Title: Proximity partners of the unliganded glucocorticoid receptor in human Flp-In T-REx 293 cells (BioID)

Without hormone, the glucocorticoid receptor (GR, NR3C1) is held in the cytoplasm in a complex with Hsp90, Hsp70 and their co-chaperones. Human GR fused to the promiscuous biotin ligase BirA* was induced in HEK293-derived Flp-In T-REx cells given biotin and vehicle only. Streptavidin-captured proteins were compared with pull-downs from cells expressing BirA* alone.

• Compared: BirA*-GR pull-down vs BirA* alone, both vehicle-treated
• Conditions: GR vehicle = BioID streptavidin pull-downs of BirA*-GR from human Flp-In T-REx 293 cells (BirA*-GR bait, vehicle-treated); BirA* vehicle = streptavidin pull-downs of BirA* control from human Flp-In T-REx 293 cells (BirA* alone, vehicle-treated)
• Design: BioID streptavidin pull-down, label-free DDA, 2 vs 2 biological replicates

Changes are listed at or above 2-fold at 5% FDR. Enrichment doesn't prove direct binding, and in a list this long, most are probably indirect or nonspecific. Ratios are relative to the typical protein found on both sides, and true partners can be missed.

Of 1605 proteins tested, 183 were enriched.

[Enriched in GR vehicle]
IMMT: 4900x; NR3C1: 4300x; CPAP: 3700x; DNAJA1: 480x; SCAMP3: 320x; UBE2N: 260x; HM13: 140x; ABCF2: 120x; HSDL1: 100x; HSPA4: 97x; TIMM44: 93x; SH3GLB2: 92x; BAG2: 84x; VPS33A: 79x; ARF5: 72x; RBM6: 63x; CC2D1A: 61x.
EDC3: 54x; SLC27A4: 48x; MRPL16: 47x; HSPA4L: 44x; ABCF3: 43x; DBT: 40x; TIMM23/TIMM23B: 37x; OXSR1: 35x; ARID1B: 28x; EVPL: 27x; MAK16: 27x; SERPINH1: 27x; HYOU1: 26x; CCDC85C: 23x; MKRN2: 22x; CTPS2: 21x; DIMT1: 20x.
ANAPC7: 20x; NDUFS3: 19x; CLPX: 18x; NDUFA13: 18x; AIFM1: 17x; TACC3: 17x; CPVL: 17x; STUB1: 17x; KNTC1: 17x; TRMT10C: 15x; KIF2A: 14x; SNRPG/SNRPGP15: 14x; OPA1: 14x; RPS23: 13x; TXNDC9: 13x; PDIA6: 13x; PRPS1: 11x.
DDX19A: 11x; ATP5MG: 11x; MRPL41: 11x; CKB: 10x; STK4/STK3: 10x; NNT: 9.6x; CUX1: 9.3x; ERC1: 8.9x; ACTN1/ACTN4: 8.6x; GRWD1: 8.6x; ZFP1: 8.3x; MOCS3: 8.2x; BCCIP: 7.8x; TARDBP: 7.7x; IARS2: 7.7x; EIF2B4: 7.4x; ARL8B: 7.3x.
SYNJ2: 7.2x; DNM1L: 7.2x; HSD17B12: 7.1x; IRF2BP1: 6.7x; ETFA: 6.3x; CEPT1: 6.3x; MAT2A: 6.3x; JUP: 6.3x; DHX36: 6.2x; IQGAP1: 6.1x; COMMD8: 6.1x; DDX39A: 6x; ARF1/ARF3: 5.9x; ATP1A1: 5.7x; ARL1: 5.6x; TOMM22: 5.6x; LPP: 5.6x.
ATP2B1: 5.6x; ECH1: 5.5x; RHEB: 5.4x; UBA52: 5.3x; COPB2: 5.3x; EIF2B5: 5.3x; STAT3: 5.2x; HIGD1A: 5.2x; ARCN1: 5.2x; TES: 5.1x; TFRC: 5.1x; RRP7A: 5x; COASY: 4.9x; PFKM: 4.8x; PHF6: 4.8x; AGTPBP1: 4.7x; SLC25A13: 4.7x.
ALDH18A1: 4.6x; REPS1: 4.6x; TUBGCP3: 4.4x; NUDCD3: 4.4x; STT3A: 4.3x; EIF2S2: 4.3x; ANKFY1: 4.2x; DPM1: 4.2x; ARFGAP1: 4x; ANXA2/ANXA2P2: 4x; RPS27: 3.9x; SLC25A3: 3.8x; ACAT1: 3.8x; ESYT2: 3.8x; CORO1C: 3.7x; ERCC2: 3.7x; EFHD2: 3.5x.
RPAP3: 3.4x; SURF4: 3.4x; TUBG1/TUBG2: 3.4x; POLR2H: 3.3x; ACOT9: 3.3x; RAB5C: 3.3x; VDAC1: 3.3x; PDCD6IP: 3.3x; SLC25A10: 3.2x; SLC25A6: 3.1x; OAT: 3.1x; CPSF3: 3.1x; TUBB6: 3x; SMC2: 3x; ARF4: 3x; HSPA8: 2.9x; ELAVL1: 2.9x.
TMEM33: 2.9x; HSPA9: 2.8x; ATP5F1C: 2.8x; SFXN1: 2.8x; VDAC3: 2.6x; CAND1: 2.6x; GK/GK3: 2.6x; LRRC49: 2.6x; AP3M1: 2.6x; SLC25A5: 2.5x; PRPS2: 2.5x; RPS4X: 2.5x; HSPA5: 2.5x; PIH1D1: 2.4x; RAB18: 2.4x; RPL10: 2.4x; CLINT1: 2.4x.
DVL3: 2.4x; RPL9: 2.3x; PFKP: 2.3x; MAP2K2: 2.3x; HSPA1B/HSPA1A: 2.2x; SLC25A1: 2.2x; HSP90AB1: 2.2x; RPN1: 2.1x; PRKDC: 2.1x; RPL21: 2.1x; RPL17: 2.1x; ATP5F1B: 2.1x; ATP2A2: 2.1x; DDX5: 2.1x; RPS7: 2.1x; CKAP5: 2.1x; RPS15A: 2x.
PSMD3: 2x; TECR: 2x.

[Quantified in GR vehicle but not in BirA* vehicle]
SLC16A1: 2/2 replicates; DAXX: 2/2 replicates; SIRT2: 2/2 replicates; NAT14: 2/2 replicates; ALG5: 2/2 replicates; AP2S1: 2/2 replicates; AAAS: 2/2 replicates; PELO: 2/2 replicates; TM9SF3: 2/2 replicates; AP2B1: 2/2 replicates.
PIGU: 2/2 replicates.

Chaperone machinery stands out among GR's neighbours in the absence of ligand, including DNAJA1, HSPA4, HSPA4L and BAG2, as expected for a receptor held in the cytoplasm. Mitochondrial import and membrane proteins (IMMT, TIMM44, TIMM23) are also enriched and may reflect labelling by cytoplasmic bait near organelle surfaces, not specific complexes.